== lsm1 – U6 snRNA-associated Sm-like protein LSm1, Danio rerio ==

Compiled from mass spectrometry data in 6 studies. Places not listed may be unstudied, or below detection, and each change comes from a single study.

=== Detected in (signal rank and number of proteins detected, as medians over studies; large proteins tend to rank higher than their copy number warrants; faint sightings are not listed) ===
endothelial cells; rank 860 of 2000 (1 study)
embryo; rank 1300 of 3800 (1 study)
PAC2 cells; rank 2700 of 6400 (1 study)
larval trunk; rank 2600 of 5700 (1 study)
atrium; rank 3300 of 5300 (1 study)
ventricle; rank 3200 of 5000 (1 study)
liver; rank 3600 of 5200 (1 study)

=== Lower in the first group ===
day 18 (early stationary phase) vs day 7 (mid-exponential phase) [zebrafish PAC2 embryonic cell line cultured cells]: 2.2-fold (n=3)